# Rv2190c (Probable endopeptidase Rv2190c) in Mycobacterium tuberculosis

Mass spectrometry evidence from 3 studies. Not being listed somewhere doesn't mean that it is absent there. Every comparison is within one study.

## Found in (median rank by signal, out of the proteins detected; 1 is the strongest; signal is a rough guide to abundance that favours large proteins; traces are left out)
* cultured cells [#1200 of 2000 (2 studies, 700 to 1600)]

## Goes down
* DETA/NO (20 h) vs untreated, in Mycobacterium tuberculosis H37Rv cultured in Middlebrook 7H9 broth: 2.7-fold (n=3)
* corramycin (0.125x MIC, 5 d) vs DMSO, in Mycobacterium tuberculosis H37Ra cells grown in 7H9 medium with OADC: 1.8-fold (n=4)